# PA0920 (Phosphatidylglycerol lysyltransferase) in Pseudomonas aeruginosa [Q9I537]

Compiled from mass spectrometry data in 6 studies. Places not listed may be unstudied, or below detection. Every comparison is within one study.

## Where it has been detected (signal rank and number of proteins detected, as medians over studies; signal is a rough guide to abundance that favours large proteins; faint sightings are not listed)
• cultured cells (Pseudomonas aeruginosa with Pseudomonas phage WCHPA-P1) — no. 1200 of 3400 (1 study)
• cultured cells (Pseudomonas aeruginosa with Pseudomonas phage phiKZ) — no. 2100 of 3300 (1 study)
• cultured cells — no. 2200 of 3800 (4 studies, 1900 to 2500)

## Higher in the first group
• carbenicillin (4 h) vs untreated 4 h control — Pseudomonas aeruginosa clinical isolate LESB58 grown in cation-adjusted Mueller-Hinton broth — 3.7-fold (n=4)